C1orf112 (chromosome 1 open reading frame 112) in Homo sapiens

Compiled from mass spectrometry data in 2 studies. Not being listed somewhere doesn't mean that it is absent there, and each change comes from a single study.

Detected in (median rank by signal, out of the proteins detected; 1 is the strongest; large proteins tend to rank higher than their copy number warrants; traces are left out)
- K562 cells  rank 4400 of 8100 (1 study)
- NALM-6 cells  rank 5000 of 8100 (1 study)

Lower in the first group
- gefitinib (48 h) vs untreated, both with control siRNA [human A431 epidermoid carcinoma cells]: 1.4x (n=3)